yodB – HTH-type transcriptional regulator YodB in Bacillus subtilis

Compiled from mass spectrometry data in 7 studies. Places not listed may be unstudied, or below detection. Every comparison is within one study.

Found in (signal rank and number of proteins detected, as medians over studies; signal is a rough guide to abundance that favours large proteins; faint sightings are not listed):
- spores and germinating cells	rank 420 of 1500 (1 study)
- spores	rank 800 of 1500 (2 studies, 740 to 870)
- pellicle biofilm	rank 1200 of 2500 (1 study)
- cultured cells	rank 1000 of 1800 (3 studies, 980 to 1300)

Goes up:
- 20 h vs 8 h of biofilm growth — pellicle biofilm of Bacillus subtilis NCIB 3610 — 2.1× (n=3)
- 32 h vs 8 h of biofilm growth — pellicle biofilm of Bacillus subtilis NCIB 3610 — 1.7× (n=3)